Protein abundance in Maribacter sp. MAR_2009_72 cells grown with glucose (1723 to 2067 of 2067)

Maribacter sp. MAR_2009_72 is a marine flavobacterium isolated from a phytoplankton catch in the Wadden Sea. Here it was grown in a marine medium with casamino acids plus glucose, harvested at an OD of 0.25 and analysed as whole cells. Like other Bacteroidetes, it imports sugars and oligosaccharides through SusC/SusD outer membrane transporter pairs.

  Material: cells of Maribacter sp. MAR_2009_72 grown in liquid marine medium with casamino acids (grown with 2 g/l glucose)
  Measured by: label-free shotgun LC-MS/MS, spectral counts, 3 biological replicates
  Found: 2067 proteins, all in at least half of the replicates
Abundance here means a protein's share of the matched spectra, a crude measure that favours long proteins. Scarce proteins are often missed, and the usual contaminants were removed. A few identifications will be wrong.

gene_or_accession	protein_name	share (ppm)	found_in
WP_089262251.1	NADH:ubiquinone reductase (Na(+)-transporting) subunit D	79	3/3
WP_144800331.1	Na+/H+ antiporter NhaC	79	3/3
WP_144804381.1	LysR family transcriptional regulator	79	3/3
WP_144800195.1	RidA family protein	79	3/3
WP_144805540.1	VCBS repeat-containing protein	79	3/3
WP_144800519.1	OsmC family protein	79	3/3
WP_144801205.1	sugar isomerase	79	3/3
WP_144800599.1	type III polyketide synthase	79	3/3
WP_144800306.1	sugar kinase	79	3/3
WP_144800398.1	ATP-binding protein	79	3/3
WP_144805636.1	glycosyltransferase family 9 protein	79	3/3
WP_089258870.1	TerB family tellurite resistance protein	79	3/3
WP_089259359.1	ABC transporter permease	79	3/3
WP_089263356.1	GNAT family N-acetyltransferase	79	2/3
WP_144800459.1	DUF2167 domain-containing protein	79	2/3
WP_144802133.1	MerR family transcriptional regulator	67	2/3
WP_144801134.1	amidohydrolase family protein	67	2/3
WP_144804858.1	alpha/beta hydrolase	67	2/3
WP_144804373.1	Gfo/Idh/MocA family oxidoreductase	67	3/3
WP_144803002.1	A/G-specific adenine glycosylase	67	3/3
WP_144804577.1	histidine kinase	67	3/3
WP_144804797.1	metallophosphoesterase	67	3/3
WP_144804421.1	translocation/assembly module TamB	67	2/3
WP_144800504.1	VCBS repeat-containing protein	67	2/3
WP_144805621.1	thioredoxin family protein	67	2/3
WP_144800666.1	5'-nucleotidase C-terminal domain-containing protein	67	3/3
WP_144805659.1	alpha-ketoglutarate decarboxylase	67	3/3
WP_144800406.1	SDR family oxidoreductase	67	3/3
WP_144803991.1	1-deoxy-D-xylulose-5-phosphate synthase	67	3/3
WP_144805646.1	3-dehydro-L-gulonate 2-dehydrogenase	67	3/3
WP_144804178.1	hypothetical protein	67	3/3
WP_144805317.1	23S rRNA pseudouridine(2604) synthase RluF	67	3/3
WP_089261739.1	prolyl oligopeptidase family serine peptidase	67	3/3
WP_144805082.1	Rieske 2Fe-2S domain-containing protein	67	3/3
WP_144800427.1	TIGR02757 family protein	67	3/3
WP_144802951.1	erythromycin esterase family protein	67	3/3
WP_144802676.1	glutamate 5-kinase	67	3/3
WP_089262022.1	MerR family transcriptional regulator	67	3/3
WP_144800505.1	N-acetylmuramoyl-L-alanine amidase	67	3/3
WP_144801426.1	Gfo/Idh/MocA family oxidoreductase	67	3/3
WP_144800450.1	tRNA (adenosine(37)-N6)-threonylcarbamoyltransferase complex ATPase subunit type 1 TsaE	67	3/3
WP_144805152.1	hypothetical protein	67	3/3
WP_089258635.1	S41 family peptidase	67	3/3
WP_144800822.1	glyoxalase/bleomycin resistance/extradiol dioxygenase family protein	67	3/3
WP_089258592.1	mechanosensitive ion channel	67	3/3
WP_144802865.1	polyprenol monophosphomannose synthase	67	3/3
WP_144802151.1	PD40 domain-containing protein	67	3/3
WP_144802967.1	ATP-binding protein	66	3/3
WP_144800263.1	YbaB/EbfC family nucleoid-associated protein	66	3/3
WP_089259892.1	LacI family DNA-binding transcriptional regulator	66	3/3
WP_144804600.1	DUF2797 domain-containing protein	66	3/3
WP_089260146.1	carboxypeptidase-like regulatory domain-containing protein	66	3/3
WP_144805386.1	asparagine synthetase B	66	3/3
WP_144802442.1	MFS transporter	66	3/3
WP_144800291.1	restriction endonuclease subunit S	66	3/3
WP_144804028.1	lycopene cyclase	66	3/3
WP_144802296.1	hypothetical protein	66	3/3
WP_144805518.1	DeoR/GlpR transcriptional regulator	66	3/3
WP_144805228.1	SMP-30/gluconolactonase/LRE family protein	66	3/3
WP_089260884.1	hypothetical protein	66	3/3
WP_144802975.1	5'(3')-deoxyribonucleotidase	66	3/3
WP_089260343.1	NAD(P)H-dependent oxidoreductase	66	3/3
WP_144800802.1	peptidase E	66	3/3
WP_144804725.1	hypothetical protein	66	3/3
WP_144802853.1	hypothetical protein	66	3/3
WP_144804783.1	response regulator transcription factor	66	3/3
WP_186435570.1	T9SS type B sorting domain-containing protein	66	3/3
WP_047245905.1	50S ribosomal protein L35	66	3/3
WP_144801108.1	efflux RND transporter periplasmic adaptor subunit	66	3/3
WP_144800466.1	aspartate/glutamate racemase family protein	66	3/3
WP_089259365.1	mechanosensitive ion channel	66	3/3
WP_144804958.1	aldehyde dehydrogenase	66	3/3
WP_144800586.1	hypothetical protein	66	3/3
WP_144802993.1	pyridoxal-phosphate dependent enzyme	66	3/3
WP_089259715.1	DUF255 domain-containing protein	66	3/3
WP_089259777.1	diadenylate cyclase	66	3/3
WP_144805315.1	carboxypeptidase-like regulatory domain-containing protein	66	3/3
WP_144800326.1	YjgP/YjgQ family permease	66	3/3
WP_144804986.1	50S ribosomal protein L11 methyltransferase	66	3/3
WP_144800657.1	ribonuclease H-like domain-containing protein	66	3/3
WP_144804948.1	ATP-binding cassette domain-containing protein	66	2/3
WP_144805554.1	glycosyltransferase	66	2/3
WP_144800316.1	30S ribosomal protein S6--L-glutamate ligase	66	2/3
WP_186435544.1	gliding motility-associated C-terminal domain-containing protein	66	3/3
WP_144802432.1	peptide-methionine (S)-S-oxide reductase MsrA	66	3/3
WP_089259808.1	pyridoxamine 5'-phosphate oxidase	66	3/3
WP_089263077.1	lipoyl synthase	66	3/3
WP_144804785.1	hypothetical protein	66	3/3
WP_144800646.1	acyl-CoA thioesterase	66	3/3
WP_144804261.1	substrate-binding domain-containing protein	66	3/3
WP_144804584.1	type IX secretion system membrane protein PorP/SprF	66	3/3
WP_144800907.1	sterol desaturase family protein	66	3/3
WP_144802654.1	MBL fold metallo-hydrolase	66	3/3
WP_144801030.1	histidine kinase	66	3/3
WP_144805488.1	DNA mismatch repair endonuclease MutL	66	3/3
WP_089261341.1	patatin-like phospholipase family protein	66	3/3
WP_144804479.1	clan AA aspartic protease	66	3/3
WP_144800512.1	GntR family transcriptional regulator	66	3/3
WP_144801653.1	creatininase family protein	66	3/3
WP_144800369.1	glycosyltransferase family 2 protein	66	3/3
WP_144803916.1	PhzF family phenazine biosynthesis protein	66	3/3
WP_144801308.1	sugar nucleotide-binding protein	66	3/3
WP_144800557.1	NAD(P)H-binding protein	66	3/3
WP_144800321.1	alpha-glucuronidase	66	3/3
WP_144804401.1	cyclase family protein	66	3/3
WP_144800630.1	OsmC family protein	66	3/3
WP_144805294.1	DinB family protein	66	3/3
WP_144804100.1	nuclear transport factor 2 family protein	66	3/3
WP_144802214.1	response regulator	66	3/3
WP_144801281.1	sulfatase	66	3/3
WP_144801469.1	nitroreductase family protein	66	3/3
WP_089260217.1	SsrA-binding protein SmpB	66	3/3
WP_144804004.1	TetR/AcrR family transcriptional regulator	66	3/3
WP_144802460.1	rhodanese-like domain-containing protein	66	3/3
WP_144800330.1	peroxiredoxin	66	3/3
WP_144800280.1	hypothetical protein	66	3/3
WP_144800199.1	serine hydrolase	66	2/3
WP_144800391.1	Two component regulator three Y domain-containing protein	66	2/3
WP_089263048.1	acyl-CoA-binding protein	66	2/3
WP_099193481.1	hypothetical protein	66	2/3
WP_144804604.1	hypothetical protein	66	2/3
WP_089259213.1	sigma-54-dependent Fis family transcriptional regulator	54	2/3
WP_144800837.1	GDP-mannose pyrophosphatase NudK	54	2/3
WP_089260864.1	Lrp/AsnC ligand binding domain-containing protein	54	2/3
WP_144803633.1	DUF1080 domain-containing protein	54	2/3
WP_144801258.1	Gfo/Idh/MocA family oxidoreductase	54	2/3
WP_144802944.1	TonB-dependent receptor	54	2/3
WP_144801287.1	HDIG domain-containing protein	54	2/3
WP_089261569.1	SPOR domain-containing protein	53	2/3
WP_144802657.1	agmatinase	53	2/3
WP_089260568.1	thioredoxin family protein	53	2/3
WP_144800983.1	universal stress protein	53	2/3
WP_089261870.1	cell division protein ZapA	53	2/3
WP_144805382.1	YjgP/YjgQ family permease	53	2/3
WP_144804126.1	chloramphenicol acetyltransferase	53	3/3
WP_144804962.1	T9SS type B sorting domain-containing protein	53	3/3
WP_144805319.1	peptidyl-prolyl cis-trans isomerase	53	3/3
WP_144803900.1	hypothetical protein	53	3/3
WP_144803377.1	endonuclease/exonuclease/phosphatase	53	3/3
WP_144803817.1	type 1 glutamine amidotransferase	53	3/3
WP_144800690.1	DUF4294 domain-containing protein	53	3/3
WP_144801909.1	hypothetical protein	53	3/3
WP_144804334.1	endonuclease/exonuclease/phosphatase family protein	53	3/3
WP_144801933.1	acyloxyacyl hydrolase	53	3/3
WP_144803261.1	CYTH domain-containing protein	53	3/3
WP_144800622.1	lysophospholipid acyltransferase family protein	53	3/3
WP_047245016.1	response regulator	53	3/3
WP_144802938.1	hypothetical protein	53	3/3
WP_144803501.1	alginate export family protein	53	3/3
WP_089262747.1	isopentenyl-diphosphate Delta-isomerase	53	3/3
WP_089259744.1	response regulator transcription factor	53	3/3
WP_144802006.1	Na+ dependent nucleoside transporter	53	3/3
WP_144805468.1	DUF3810 domain-containing protein	53	3/3
WP_144804174.1	hypothetical protein	53	3/3
WP_144802206.1	MarR family transcriptional regulator	53	3/3
WP_144800942.1	hypothetical protein	53	3/3
WP_144801906.1	ribosome small subunit-dependent GTPase A	53	3/3
WP_144804915.1	hypothetical protein	53	2/3
WP_144800483.1	tRNA pseudouridine(38-40) synthase TruA	53	2/3
WP_186435519.1	GNAT family N-acetyltransferase	53	2/3
WP_089258588.1	helix-turn-helix transcriptional regulator	53	3/3
WP_144800290.1	PD-(D/E)XK nuclease family protein	53	3/3
WP_144802177.1	OsmC family protein	53	3/3
WP_089261482.1	sigma-70 family RNA polymerase sigma factor	53	3/3
WP_144801145.1	histidine kinase	53	3/3
WP_089260994.1	hypothetical protein	53	3/3
WP_144801408.1	stage II sporulation protein M	53	3/3
WP_089259854.1	PepSY-like domain-containing protein	53	3/3
WP_144803793.1	1-acyl-sn-glycerol-3-phosphate acyltransferase	53	3/3
WP_144804224.1	tetratricopeptide repeat protein	53	3/3
WP_144804439.1	hypothetical protein	53	3/3
WP_144802704.1	diphosphomevalonate decarboxylase	53	3/3
WP_089260125.1	6-phosphogluconate dehydrogenase	53	3/3
WP_144804555.1	SCO family protein	53	3/3
WP_144802319.1	ATP-binding protein	53	3/3
WP_144804170.1	hypothetical protein	53	3/3
WP_144803210.1	DNA helicase PriA	53	3/3
WP_089260853.1	DUF4296 domain-containing protein	53	3/3
WP_144800332.1	aminotransferase class I/II-fold pyridoxal phosphate-dependent enzyme	53	3/3
WP_144805396.1	YjbQ family protein	53	3/3
WP_144804127.1	GNAT family N-acetyltransferase	53	3/3
WP_144803852.1	outer membrane beta-barrel protein	53	3/3
WP_144800286.1	ATP-binding protein	53	3/3
WP_144804614.1	isoprenyl transferase	53	3/3
WP_144800674.1	GNAT family N-acetyltransferase	53	3/3
WP_144800289.1	hypothetical protein	53	3/3
WP_144805364.1	glycosyl hydrolase family 5	53	3/3
WP_144804899.1	helix-turn-helix domain-containing protein	53	3/3
WP_144800397.1	RecQ family ATP-dependent DNA helicase	53	3/3
WP_089261836.1	RNA methyltransferase	53	3/3
WP_089261238.1	peptide-methionine (R)-S-oxide reductase MsrB	53	3/3
WP_144800200.1	hypothetical protein	53	3/3
WP_144802789.1	TPM domain-containing protein	53	3/3
WP_089260422.1	hypothetical protein	53	3/3
WP_144804452.1	two component regulator three y domain-containing protein	53	3/3
WP_144800589.1	TolB family protein	53	3/3
WP_089260678.1	rod shape-determining protein RodA	53	3/3
WP_144805686.1	FtsX-like permease family protein	53	3/3
WP_144802707.1	DUF1697 domain-containing protein	53	3/3
WP_144805449.1	molybdenum cofactor biosynthesis protein MoaE	53	3/3
WP_144805223.1	alpha/beta hydrolase	53	3/3
WP_144800256.1	arsenate reductase (glutaredoxin)	53	3/3
WP_144802190.1	flavin reductase family protein	53	3/3
WP_144800662.1	YbbR-like domain-containing protein	53	3/3
WP_144802648.1	carboxymuconolactone decarboxylase family protein	53	3/3
WP_144800598.1	SDR family oxidoreductase	53	3/3
WP_144802734.1	solute:sodium symporter family transporter	53	3/3
WP_089260532.1	mechanosensitive ion channel	53	3/3
WP_144800856.1	pyridoxal phosphate-dependent aminotransferase family protein	53	2/3
WP_089260093.1	helix-turn-helix transcriptional regulator	53	2/3
WP_089262689.1	DUF4230 domain-containing protein	53	2/3
WP_186435541.1	DUF3999 family protein	53	2/3
WP_089262182.1	hypothetical protein	53	2/3
WP_144804618.1	class I SAM-dependent methyltransferase	52	2/3
WP_144800492.1	YaiO family outer membrane beta-barrel protein	52	2/3
WP_144802590.1	Crp/Fnr family transcriptional regulator	40	2/3
WP_144805030.1	family 43 glycosylhydrolase	40	2/3
WP_144800449.1	hypothetical protein	40	2/3
WP_144804911.1	dipeptide epimerase	40	2/3
WP_144802064.1	energy transducer TonB	40	2/3
WP_144800571.1	FAD-dependent oxidoreductase	40	2/3
WP_089258534.1	iron-sulfur cluster assembly accessory protein	40	2/3
WP_144802838.1	histidine kinase	40	2/3
WP_144802572.1	GNAT family N-acetyltransferase	40	2/3
WP_144804135.1	serine hydrolase	40	2/3
WP_144803156.1	alpha/beta fold hydrolase	40	2/3
WP_144803159.1	DsbA family oxidoreductase	40	2/3
WP_144800997.1	response regulator transcription factor	40	2/3
WP_186435534.1	glycoside hydrolase family 3 C-terminal domain-containing protein	40	2/3
WP_144803758.1	sigma-70 family RNA polymerase sigma factor	40	2/3
WP_144803396.1	carboxymuconolactone decarboxylase family protein	40	2/3
WP_144804200.1	GNAT family N-acetyltransferase	40	2/3
WP_144805205.1	glycosyltransferase family 2 protein	40	2/3
WP_144800663.1	glycosyltransferase	40	2/3
WP_144802126.1	GSCFA domain-containing protein	40	2/3
WP_144800804.1	hypothetical protein	40	2/3
WP_144804787.1	hypothetical protein	40	2/3
WP_089260253.1	LexA family transcriptional regulator	40	2/3
WP_144805693.1	TonB-dependent receptor plug domain-containing protein	40	2/3
WP_144800246.1	CPBP family intramembrane metalloprotease	40	2/3
WP_089262048.1	twin-arginine translocase subunit TatC	40	2/3
WP_144804628.1	response regulator	40	2/3
WP_144802908.1	ATP-binding cassette domain-containing protein	40	2/3
WP_144805263.1	peptidoglycan DD-metalloendopeptidase family protein	40	3/3
WP_144802693.1	type IX secretion system membrane protein PorP/SprF	40	3/3
WP_144801022.1	thioredoxin domain-containing protein	40	3/3
WP_144800558.1	TetR/AcrR family transcriptional regulator	40	3/3
WP_089263275.1	sodium:proton antiporter NhaD	40	3/3
WP_144804072.1	Ig-like domain-containing protein	40	3/3
WP_144804436.1	Glu/Leu/Phe/Val dehydrogenase	40	3/3
WP_144804277.1	carboxylesterase family protein	40	3/3
WP_144804795.1	alkaline phosphatase	40	3/3
WP_144801232.1	family 78 glycoside hydrolase catalytic domain	40	3/3
WP_144805416.1	DNA mismatch repair protein MutS	40	3/3
WP_144805480.1	hypothetical protein	40	3/3
WP_144803187.1	CvpA family protein	40	3/3
WP_144800849.1	FKBP-type peptidyl-prolyl cis-trans isomerase	40	3/3
WP_144802780.1	membrane dipeptidase	40	3/3
WP_144805058.1	PmoA family protein	40	3/3
WP_089262773.1	helix-turn-helix domain-containing protein	40	3/3
WP_144805548.1	tetratricopeptide repeat-containing sensor histidine kinase	40	3/3
WP_144800985.1	universal stress protein	40	3/3
WP_144800498.1	response regulator transcription factor	40	3/3
WP_089261320.1	ATP-dependent helicase	40	3/3
WP_144803280.1	IPExxxVDY family protein	40	3/3
WP_144801927.1	serine hydrolase	40	3/3
WP_089261886.1	hypothetical protein	40	3/3
WP_144803629.1	ribonuclease P protein component	40	3/3
WP_144800537.1	tetratricopeptide repeat protein	40	3/3
WP_144804309.1	DUF4861 domain-containing protein	40	3/3
WP_144800796.1	potassium/proton antiporter	40	3/3
WP_144804353.1	methyltransferase	40	3/3
WP_144800698.1	23S rRNA (pseudouridine(1915)-N(3))-methyltransferase RlmH	40	3/3
WP_144800343.1		40	3/3
WP_089258693.1	cold shock domain-containing protein	40	3/3
WP_144805094.1	Lrp/AsnC family transcriptional regulator	40	3/3
WP_144804651.1	adenosine deaminase	40	3/3
WP_144801314.1	BspA family leucine-rich repeat surface protein	40	3/3
WP_058104968.1	four helix bundle protein	40	3/3
WP_144802758.1	serine/threonine protein phosphatase	40	3/3
WP_144805012.1	TonB-dependent receptor	40	3/3
WP_144804998.1	altronate dehydratase	40	3/3
WP_144805569.1	bifunctional diaminohydroxyphosphoribosylaminopyrimidine deaminase/5-amino-6-(5-phosphoribosylamino)uracil reductase RibD	40	3/3
WP_144801046.1	arylsulfatase	40	3/3
WP_144800191.1	class I SAM-dependent methyltransferase	40	3/3
WP_144804742.1	ABC transporter permease	40	3/3
WP_144805068.1	c-type cytochrome	40	3/3
WP_144800841.1	GMC family oxidoreductase	40	3/3
WP_144802639.1	carboxylesterase family protein	40	3/3
WP_144803655.1	hypothetical protein	40	3/3
WP_144801098.1	ferritin-like domain-containing protein	40	3/3
WP_089262809.1	Hpt domain-containing protein	40	3/3
WP_144802047.1	cytidine deaminase	40	3/3
WP_144801382.1	peptide-methionine (R)-S-oxide reductase MsrB	40	3/3
WP_144804220.1	16S rRNA (adenine(1518)-N(6)/adenine(1519)-N(6))- dimethyltransferase RsmA	40	3/3
WP_144804419.1	BamA/TamA family outer membrane protein	40	3/3
WP_144801020.1	AraC family transcriptional regulator	40	3/3
WP_144804709.1	xanthine dehydrogenase family protein molybdopterin-binding subunit	40	3/3
WP_144801048.1	sugar phosphate isomerase/epimerase	40	3/3
WP_144800244.1	SDR family oxidoreductase	40	3/3
WP_144800443.1	sterol desaturase family protein	40	3/3
WP_144805573.1	glycoside hydrolase family 28 protein	40	3/3
WP_089260198.1	hypothetical protein	40	3/3
WP_144804434.1	universal stress protein	40	3/3
WP_089260168.1	DUF4249 domain-containing protein	40	3/3
WP_144802829.1	efflux RND transporter periplasmic adaptor subunit	40	3/3
WP_144804807.1	glycosyltransferase	40	3/3
WP_144804732.1	alpha/beta hydrolase	40	3/3
WP_144801501.1	MOSC domain-containing protein	40	3/3
WP_144800239.1	chorismate-binding protein	40	3/3
WP_144803879.1	DUF4886 domain-containing protein	40	3/3
WP_144802463.1	glycoside hydrolase	40	3/3
WP_144800792.1	ThuA domain-containing protein	40	3/3
WP_144804844.1	efflux RND transporter periplasmic adaptor subunit	40	3/3
WP_144802746.1	hypothetical protein	40	3/3
WP_144805514.1	family 10 glycosylhydrolase	40	2/3
WP_144803311.1	3-oxoadipate enol-lactonase	40	2/3
WP_089259581.1	T9SS type B sorting domain-containing protein	40	2/3
WP_144803104.1	DUF1080 domain-containing protein	40	2/3
WP_144803670.1	type IX secretion system membrane protein PorP/SprF	40	2/3
WP_089259402.1	sigma-70 family RNA polymerase sigma factor	40	2/3
WP_144804340.1	16S rRNA processing protein RimM	40	2/3
WP_144803661.1	23S rRNA (adenine(1618)-N(6))-methyltransferase RlmF	40	2/3
WP_089261138.1	DNA starvation/stationary phase protection protein	40	2/3
WP_186435515.1	patatin-like phospholipase family protein	40	2/3
WP_144800721.1	acyl-CoA thioesterase	40	2/3
WP_144803667.1	VOC family protein	40	2/3
WP_144805253.1	hypothetical protein	40	2/3
WP_144800957.1	sigma-70 family RNA polymerase sigma factor	40	2/3
WP_144804046.1	SCO family protein	40	2/3
WP_144805348.1	GHKL domain-containing protein	40	2/3
WP_144803494.1	HD domain-containing protein	40	2/3
WP_089259372.1	response regulator transcription factor	40	2/3
WP_144805171.1	gliding motility-associated C-terminal domain-containing protein	40	2/3
WP_089259696.1	thioredoxin family protein	40	2/3
WP_144803513.1	ABC transporter substrate-binding protein	40	2/3
WP_144803529.1	diacylglycerol kinase family lipid kinase	39	2/3
WP_144802288.1	GNAT family N-acetyltransferase	39	2/3
WP_144803557.1	hypothetical protein	39	2/3
WP_144801820.1	hypothetical protein	39	2/3
WP_144802690.1	BspA family leucine-rich repeat surface protein	39	2/3
WP_144805678.1	pectate lyase	39	2/3
WP_144805596.1	nitronate monooxygenase	39	2/3
WP_089263195.1	response regulator transcription factor	39	2/3
WP_144800805.1	response regulator	39	2/3